== Protein abundance in whole-cell lysates of mock-infected human Huh7 hepatoma cells (1 to 298 of 1790) ==

Huh7 is a human hepatocellular carcinoma line widely used to grow hepatotropic and flavivirus infections. These uninfected cells were the reference for comparing lysates of cells infected with poliovirus, Zika virus or dengue virus. Proteins were extracted from total cell lysate and measured without prior fractionation.

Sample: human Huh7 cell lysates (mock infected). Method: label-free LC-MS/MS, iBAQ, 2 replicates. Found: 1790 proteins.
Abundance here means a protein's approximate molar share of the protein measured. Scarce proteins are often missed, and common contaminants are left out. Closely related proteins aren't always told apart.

rank	symbol	description	abundance (ppm)
1	H4C1	Histone H4	61000
2	H2BC14/H2BC15/H2BC9/…	Histone H2B type 1-M	47000
3	H3C15	Histone H3.2	23000
4	TPM4	Tropomyosin alpha-4 chain	20000
5	RPLP1	Large ribosomal subunit protein P1	15000
6	EEF1A1/EEF1A1P5	Elongation factor 1-alpha 1	15000
7	HNRNPA1/HNRNPA1L2	Heterogeneous nuclear ribonucleoprotein A1	14000
8	H2AC7/H2AC14/H2AC12/…	Histone H2A type 1-D	13000
9	ENO1	Alpha-enolase	12000
10	TUBB4B	Tubulin beta-4B chain	11000
11	VIM	Vimentin	11000
12	GAPDH	Glyceraldehyde-3-phosphate dehydrogenase	11000
13	NPM1	Nucleophosmin	11000
14	TUBA1C	Tubulin alpha-1C chain	10000
15	UCHL1	Ubiquitin carboxyl-terminal hydrolase isozyme L1	9100
16	PPIA	Peptidyl-prolyl cis-trans isomerase A	9100
17	GSTP1	Glutathione S-transferase P	8800
18	ESD	S-formylglutathione hydrolase	8600
19	H2AZ2/H2AZ1	Histone H2A.V	7600
20	ANXA2/ANXA2P2	Annexin A2	7600
21	HSPA8	Heat shock cognate 71 kDa protein	7500
22	PRDX1	Peroxiredoxin-1	7100
23	UBA52/UBC	Ubiquitin-ribosomal protein eL40 fusion protein	7100
24	HSP90AA1	Heat shock protein HSP 90-alpha	7000
25	HNRNPA2B1	Heterogeneous nuclear ribonucleoproteins A2/B1	6800
26	S100A6	Protein S100-A6	6200
27	PFN1	Profilin-1	6100
28	EIF5A/EIF5AL1	Eukaryotic translation initiation factor 5A-1	6000
29	RPLP2	Large ribosomal subunit protein P2	5800
30	RPS8	Small ribosomal subunit protein eS8	5500
31	HSPA5	Endoplasmic reticulum chaperone BiP	5500
32	ALDOA	Fructose-bisphosphate aldolase A	5400
33	HSP90B1	Endoplasmin	5400
34	HSP90AB1	Heat shock protein HSP 90-beta	5300
35	PKM	Pyruvate kinase PKM	5300
36	CFL1	Cofilin-1	5000
37	H1-4	Histone H1.4	4900
38	RPL22	Large ribosomal subunit protein eL22	4800
39	P4HB	Protein disulfide-isomerase	4700
40	PTMA	Prothymosin alpha	4500
41	YBX1	Y-box-binding protein 1	4300
42	ACTB	Actin beta	4300
43	YWHAE	14-3-3 protein epsilon	4100
44	RPSA	Small ribosomal subunit protein uS2	4100
45	NCALD	Neurocalcin-delta	3900
46	HNRNPC	Heterogeneous nuclear ribonucleoproteins C1/C2	3800
47	RPS12	Small ribosomal subunit protein eS12	3500
48	RPS15	Small ribosomal subunit protein uS19	3500
49	EIF4A1	Eukaryotic initiation factor 4A-I	3400
50	YWHAB	14-3-3 protein beta/alpha	3400
51	YWHAZ	14-3-3 protein zeta/delta	3300
52	RPS14	Small ribosomal subunit protein uS11	3200
53	H2BC21/H2BC3/H2BC17/…	Histone H2B type 2-E	3100
54	HNRNPD	Heterogeneous nuclear ribonucleoprotein D0	3100
55	RPS27A	Ubiquitin-ribosomal protein eS31 fusion protein	3000
56	CKB	Creatine kinase B-type	3000
57	S100A11	Protein S100-A11	3000
58	YWHAQ	14-3-3 protein theta	2900
59	HMGA2	High mobility group protein HMGI-C	2900
60	TPI1	Triosephosphate isomerase	2900
61	RPS28	Small ribosomal subunit protein eS28	2700
62	PDIA3	Protein disulfide-isomerase A3	2700
63	RPL19	Large ribosomal subunit protein eL19	2600
64	RPL23A	Large ribosomal subunit protein uL23	2600
65	RPL7A	Large ribosomal subunit protein eL8	2600
66	CALM2	Calmodulin	2500
67	HNRNPL	Heterogeneous nuclear ribonucleoprotein L	2500
68	H2AC6/H2AC25/H2AC4	Histone H2A type 1-C	2500
69	RPL30	Large ribosomal subunit protein eL30	2500
70	RPS17	Small ribosomal subunit protein eS17	2400
71	NCL	Nucleolin	2400
72	HNRNPK	Heterogeneous nuclear ribonucleoprotein K	2400
73	HNRNPH1	Heterogeneous nuclear ribonucleoprotein H	2400
74	RACK1	Small ribosomal subunit protein RACK1	2400
75	RPL18	Large ribosomal subunit protein eL18	2400
76	EEF1D	Elongation factor 1-delta	2300
77	CDK1	Cyclin-dependent kinase 1	2300
78	HSPB1	Heat shock protein beta-1	2300
79	SERPINH1	Serpin H1	2300
80	RPL27A	Large ribosomal subunit protein uL15	2200
81	S100P	Protein S100-P	2200
82	CBX3	Chromobox protein homolog 3	2100
83	RPL36	Large ribosomal subunit protein eL36	2100
84	PGAM1	Phosphoglycerate mutase 1	2100
85	MARCKSL1	MARCKS-related protein	2100
86	RPL14	Large ribosomal subunit protein eL14	2100
87	GANAB	Neutral alpha-glucosidase AB	2100
88	TUBA1B	Tubulin alpha-1B chain	2100
89	CALR	Calreticulin	2100
90	RPL26	Large ribosomal subunit protein uL24	2000
91	RTN4	Reticulon-4	2000
92	RPL38	Large ribosomal subunit protein eL38	2000
93	VCP	Transitional endoplasmic reticulum ATPase	2000
94	HMGB1	High mobility group protein B1	2000
95	HSPA1B/HSPA1A	Heat shock 70 kDa protein 1B	2000
96	SET/SETSIP	Protein SET	2000
97	EEF2	Elongation factor 2	2000
98	RAN	GTP-binding nuclear protein Ran	1900
99	PDIA6	Protein disulfide-isomerase A6	1900
100	F7	Coagulation factor VII	1900
101	PTGES3	Prostaglandin E synthase 3	1900
102	ERP29	Endoplasmic reticulum resident protein 29	1800
103	HNRNPAB	Heterogeneous nuclear ribonucleoprotein A/B	1800
104	RPL27	Large ribosomal subunit protein eL27	1800
105	ERH	Enhancer of rudimentary homolog	1800
106	EEF1G	Elongation factor 1-gamma	1800
107	YWHAG	14-3-3 protein gamma	1800
108	RPL5	Large ribosomal subunit protein uL18	1800
109	RPL13	Large ribosomal subunit protein eL13	1800
110	RPL8	Large ribosomal subunit protein uL2	1700
111	RPS27	Small ribosomal subunit protein eS27	1700
112	RPL39P5/RPL39	Putative ribosomal protein eL39-like 5	1700
113	RPS21	Small ribosomal subunit protein eS21	1700
114	TUBB2B	Tubulin beta-2B chain	1700
115	SLC25A3	Solute carrier family 25 member 3	1700
116	RPL3	Large ribosomal subunit protein uL3	1700
117	LDHA	L-lactate dehydrogenase A chain	1600
118	PEBP1	Phosphatidylethanolamine-binding protein 1	1600
119	H1-5	Histone H1.5	1600
120	TUBB	Tubulin beta chain	1600
121	CLIC1	Chloride intracellular channel protein 1	1600
122	RPS6	Small ribosomal subunit protein eS6	1600
123	RPS23	Small ribosomal subunit protein uS12	1600
124	RPL24	Large ribosomal subunit protein eL24	1600
125	RPS18	Small ribosomal subunit protein uS13	1600
126	RPL21	Large ribosomal subunit protein eL21	1500
127	RPS3A	Small ribosomal subunit protein eS1	1500
128	RPL23	Large ribosomal subunit protein uL14	1500
129	RPS24	Small ribosomal subunit protein eS24	1500
130	PCBP1	Poly(rC)-binding protein 1	1500
131	RPL10	Large ribosomal subunit protein uL16	1500
132	DNAJB2/ATP5F1A	DnaJ homolog subfamily B member 2	1500
133	RPL17	Large ribosomal subunit protein uL22	1500
134	TUBB8	Tubulin beta-8 chain	1500
135	RPL7	Large ribosomal subunit protein uL30	1500
136	RPS25	Small ribosomal subunit protein eS25	1400
137	RPS29	Small ribosomal subunit protein uS14	1400
138	CAPZB	F-actin-capping protein subunit beta	1400
139	MYL6	Myosin light polypeptide 6	1400
140	RPL10A	Large ribosomal subunit protein uL1	1400
141	RPL29	Large ribosomal subunit protein eL29	1400
142	CANX	Calnexin	1400
143	PRDX4	Peroxiredoxin-4	1400
144	RPS19	Small ribosomal subunit protein eS19	1400
145	ACTR3	Actin-related protein 3	1400
146	MYL12A/MYL12B/MYL9	Myosin regulatory light chain 12A	1400
147	SRSF3	Serine/arginine-rich splicing factor 3	1300
148	RPL32	Large ribosomal subunit protein eL32	1300
149	S100A10	Protein S100-A10	1300
150	PGK1	Phosphoglycerate kinase 1	1300
151	NAP1L1	Nucleosome assembly protein 1-like 1	1300
152	TAGLN2	Transgelin-2	1300
153	RPS7	Small ribosomal subunit protein eS7	1300
154	VDAC1	Non-selective voltage-gated ion channel VDAC1	1300
155	RPL6	Large ribosomal subunit protein eL6	1300
156	XRCC5	X-ray repair cross-complementing protein 5	1300
157	UGDH	UDP-glucose 6-dehydrogenase	1300
158	RPL35	Large ribosomal subunit protein uL29	1200
159	RPN2	Dolichyl-diphosphooligosaccharide--protein glycosyltransferase subunit 2	1200
160	SNRPD1	Small nuclear ribonucleoprotein Sm D1	1200
161	PDIA4	Protein disulfide-isomerase A4	1200
162	PRKCSH	Glucosidase 2 subunit beta	1200
163	ACTG1	Actin gamma 1	1200
164	MYH9	Myosin-9	1200
165	SNRPD3	Small nuclear ribonucleoprotein Sm D3	1200
166	AKR1C1	Aldo-keto reductase family 1 member C1	1200
167	SLC25A6	ADP/ATP translocase 3	1200
168	CCT2	T-complex protein 1 subunit beta	1100
169	FASN	Fatty acid synthase	1100
170	RPS11	Small ribosomal subunit protein uS17	1100
171	RPL34	Large ribosomal subunit protein eL34	1100
172	FLNA	Filamin-A	1100
173	RPS20	Small ribosomal subunit protein uS10	1100
174	RANBP1	Ran-specific GTPase-activating protein	1100
175	RPN1	Dolichyl-diphosphooligosaccharide--protein glycosyltransferase subunit 1	1100
176	RPL15	Large ribosomal subunit protein eL15	1100
177	NONO	Non-POU domain-containing octamer-binding protein	1100
178	RPL11	Large ribosomal subunit protein uL5	1100
179	CALU	Calumenin	1100
180	MIF	Macrophage migration inhibitory factor	1100
181	SRSF7	Serine/arginine-rich splicing factor 7	1100
182	HNRNPA3	Heterogeneous nuclear ribonucleoprotein A3	1100
183	IGF2BP1	Insulin-like growth factor 2 mRNA-binding protein 1	1000
184	NME2	Nucleoside diphosphate kinase B	1000
185	RPL18A	Large ribosomal subunit protein eL20	1000
186	ALDH1A1	Aldehyde dehydrogenase 1A1	1000
187	ATP6V1A	V-type proton ATPase catalytic subunit A	1000
188	EBP	EBP cholestenol delta-isomerase	1000
189	CD3D	T-cell surface glycoprotein CD3 delta chain	1000
190	YPEL5	Protein yippee-like 5	1000
191	HNRNPU	Heterogeneous nuclear ribonucleoprotein U	1000
192	SNRPF	Small nuclear ribonucleoprotein F	1000
193	FKBP1A	Peptidyl-prolyl cis-trans isomerase FKBP1A	1000
194	CNPY2	Protein canopy homolog 2	990
195	RPLP0/RPLP0P6	Large ribosomal subunit protein uL10	990
196	RPL37A	Large ribosomal subunit protein eL43	980
197	RPS2	Small ribosomal subunit protein uS5	970
198	RHOC	Rho-related GTP-binding protein RhoC	970
199	SYNCRIP	Heterogeneous nuclear ribonucleoprotein Q	960
200	RPS26/RPS26P11	Small ribosomal subunit protein eS26	960
201	ATP5MF	ATP synthase F(0) complex subunit f, mitochondrial	950
202	SERBP1	SERPINE1 mRNA-binding protein 1	920
203	RBM3	RNA-binding protein 3	910
204	CCT5	T-complex protein 1 subunit epsilon	910
205	TKT	Transketolase	910
206	SRSF2	Serine/arginine-rich splicing factor 2	900
207	ACTN4	Alpha-actinin-4	900
208	HIGD1A/CLEC11A	HIG1 domain family member 1A, mitochondrial	890
209	RPS15A	Small ribosomal subunit protein uS8	890
210	PPIB	Peptidyl-prolyl cis-trans isomerase B	880
211	RPL13A	Large ribosomal subunit protein uL13	870
212	HSD17B10	3-hydroxyacyl-CoA dehydrogenase type-2	860
213	ARF1	ADP-ribosylation factor 1	860
214	RPL31	Large ribosomal subunit protein eL31	860
215	PRPF19	Pre-mRNA-processing factor 19	850
216	RPS3	Small ribosomal subunit protein uS3	850
217	TPM3	Tropomyosin alpha-3 chain	850
218	CYCS	Cytochrome c	840
219	PABPC1	Polyadenylate-binding protein 1	840
220	CCT6A	T-complex protein 1 subunit zeta	840
221	CTSD	Cathepsin D	830
222	RPS10	Small ribosomal subunit protein eS10	830
223	EIF6	Eukaryotic translation initiation factor 6	830
224	ETFB	Electron transfer flavoprotein subunit beta	830
225	PARK7	Parkinson disease protein 7	830
226	CKAP4	Cytoskeleton-associated protein 4	820
227	PGD/RND2	6-phosphogluconate dehydrogenase, decarboxylating	820
228	RPL9	Large ribosomal subunit protein uL6	820
229	KPNB1	Importin subunit beta-1	810
230	SPTAN1	Spectrin alpha chain, non-erythrocytic 1	800
231	BTF3	Transcription factor BTF3	800
232	HNRNPM	Heterogeneous nuclear ribonucleoprotein M	800
233	LASP1	LIM and SH3 domain protein 1	790
234	ATP1A1	Sodium/potassium-transporting ATPase subunit alpha-1	790
235	RAB7A	Ras-related protein Rab-7a	790
236	ATL3	Atlastin-3	790
237	RPS13	Small ribosomal subunit protein uS15	780
238	KPNA2	Importin subunit alpha-1	780
239	TXN	Thioredoxin	780
240	HNRNPDL	Heterogeneous nuclear ribonucleoprotein D-like	770
241	DBI	Acyl-CoA-binding protein	770
242	WDR1	WD repeat-containing protein 1	760
243	MYDGF	Myeloid-derived growth factor	760
244	RAB6A/RAB6B	Ras-related protein Rab-6A	750
245	VDAC2	Non-selective voltage-gated ion channel VDAC2	750
246	ANP32A	Acidic leucine-rich nuclear phosphoprotein 32 family member A	750
247	PCBP2	Poly(rC)-binding protein 2	740
248	TCP1	T-complex protein 1 subunit alpha	740
249	GNB1	Guanine nucleotide-binding protein G(I)/G(S)/G(T) subunit beta-1	730
250	RPL4	Large ribosomal subunit protein uL4	730
251	DBN1	Drebrin	730
252	RAB1B	Ras-related protein Rab-1B	730
253	ANXA1	Annexin A1	720
254	LRRC59	Leucine-rich repeat-containing protein 59	720
255	DDOST	Dolichyl-diphosphooligosaccharide--protein glycosyltransferase 48 kDa subunit	720
256	DSTN	Destrin	720
257	RAB11B	Ras-related protein Rab-11B	710
258	PHB1	Prohibitin 1	710
259	EIF3F	Eukaryotic translation initiation factor 3 subunit F	710
260	TUBB6	Tubulin beta-6 chain	700
261	MATR3	Matrin-3	700
262	NUTF2	Nuclear transport factor 2	700
263	DDX39B	Spliceosome RNA helicase DDX39B	700
264	ALYREF	THO complex subunit 4	700
265	U2AF1/SPTBN1	Splicing factor U2AF 35 kDa subunit	690
266	RPS9	Small ribosomal subunit protein uS4	690
267	SRSF1	Serine/arginine-rich splicing factor 1	690
268	AHCY	Adenosylhomocysteinase	690
269	HNRNPA0	Heterogeneous nuclear ribonucleoprotein A0	680
270	ARHGDIA	Rho GDP-dissociation inhibitor 1	680
271	CSE1L	Exportin-2	680
272	RPS5	Small ribosomal subunit protein uS7	670
273	NIPSNAP1	Protein NipSnap homolog 1	660
274	CHCHD2/EYS	Coiled-coil-helix-coiled-coil-helix domain-containing protein 2	660
275	FUS	RNA-binding protein FUS	660
276	SNRNP70	U1 small nuclear ribonucleoprotein 70 kDa	660
277	FLNC	Filamin-C	650
278	ACTR2	Actin-related protein 2	640
279	FAU	Ubiquitin-like FUBI-ribosomal protein eS30 fusion protein	640
280	SLC26A3/MDH2	Chloride anion exchanger	640
281	TXNDC5	Thioredoxin domain-containing protein 5	640
282	RPS16	Small ribosomal subunit protein uS9	630
283	DHCR24	Delta(24)-sterol reductase	630
284	TRA2B	Transformer-2 protein homolog beta	630
285	VDAC3	Non-selective voltage-gated ion channel VDAC3	630
286	RPL12	Large ribosomal subunit protein uL11	630
287	PPP1CA	Serine/threonine-protein phosphatase PP1-alpha catalytic subunit	630
288	SNRPD2	Small nuclear ribonucleoprotein Sm D2	630
289	VIL1	Villin-1	620
290	KPNA4	Importin subunit alpha-3	620
291	PAICS	Bifunctional phosphoribosylaminoimidazole carboxylase/phosphoribosylaminoimidazole succinocarboxamide synthetase	610
292	EEF1B2	Elongation factor 1-beta	600
293	SSR4	Translocon-associated protein subunit delta	600
294	TARDBP	TAR DNA-binding protein 43	600
295	NES	Nestin	600
296	TMPO	Lamina-associated polypeptide 2, isoforms beta/gamma	600
297	CCT4	T-complex protein 1 subunit delta	600
298	CCT7	T-complex protein 1 subunit eta	590

Core histones top the list, ahead of the abundant cytoskeletal, glycolytic, chaperone and ribosomal proteins seen in most cultured cells. These include tubulins, vimentin, enolase, GAPDH, HSP90 and HSC70, and elongation factor 1-alpha. Values are each protein's share of the total iBAQ signal in the sample, not absolute amounts.